# Pseudomonas putida PP_3692 – RecF/RecN/SMC N-terminal domain-containing protein

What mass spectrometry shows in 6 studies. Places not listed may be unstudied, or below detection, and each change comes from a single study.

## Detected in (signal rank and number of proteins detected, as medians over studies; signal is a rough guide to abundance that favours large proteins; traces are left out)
- cultured cells  no. 1000 of 2000 (5 studies, 400 to 1700)

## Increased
- acetate vs glucose as carbon source — Pseudomonas putida KT2440 wild-type strain cultures — 9.2× (n=3)
- glucose with acetate vs glucose alone — Pseudomonas putida KT2440 wild-type strain cultures — 4.6× (n=3)
- 50 uM PQQ vs DMSO, start-phase culture — Pseudomonas putida KT2440 cells — 1.9× (n=4)
- acetate vs glucose as sole carbon source — rhamnolipid-producing Pseudomonas putida JAG1 (KT2440 derivative) cells grown in M9 mineral medium — 1.8× (n=5)

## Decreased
- evolved strain LSM1 vs parental strain JE3692, both in glucose minimal medium — cells of engineered Pseudomonas putida KT2440 strains — 26× (n=4)
- evolved strain LSM1 vs parental strain JE3692, both in high sugar mixture medium — cells of engineered Pseudomonas putida KT2440 strains — quantified only in Parental sugar mix (n=4)
- 24 h vs 8 h in deepwell plates — Pseudomonas putida KT2440 engineered strain 2595 — quantified only in deepwell 8 h (n=3)
- 48 h vs 8 h in deepwell plates — Pseudomonas putida KT2440 engineered strain 2595 — quantified only in deepwell 8 h (n=3)
- 24 h vs 8 h in tubes — Pseudomonas putida KT2440 engineered strain 2595 — quantified only in tube 8 h (n=3)